== UMK1 (Probable UMP-CMP kinase 1) in Arabidopsis thaliana [Q8VY84] ==

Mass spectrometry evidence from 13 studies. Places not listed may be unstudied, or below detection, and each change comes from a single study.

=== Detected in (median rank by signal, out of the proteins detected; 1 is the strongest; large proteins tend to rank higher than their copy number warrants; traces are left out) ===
seedling — #1900 of 6100 (5 studies, 710 to 4100)
dry seed — #1900 of 2800 (1 study)
whole plant — #3700 of 8500 (2 studies, 3200 to 4200)
cell suspension culture — #2800 of 4800 (1 study)
seed — #3700 of 7800 (1 study)
root — #3700 of 5400 (2 studies, 1900 to 5400)

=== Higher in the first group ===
Cvi-0 vs Col-0, imbibed seeds, monosomal fraction [seeds of Arabidopsis thaliana accession Cvi-0 vs seeds of Arabidopsis thaliana accession Col-0]: 2.8x (n=3)
nitrogen starvation vs control with nitrogen [Arabidopsis thaliana Col-0 plants]: 1.6x (n=4)
nitrogen starvation vs control with nitrogen, in atg5 knockout [Arabidopsis thaliana plants]: 1.8x (n=4)
nitrogen starvation vs control with nitrogen, in atg7 knockout [Arabidopsis thaliana plants]: 1.7x (n=4)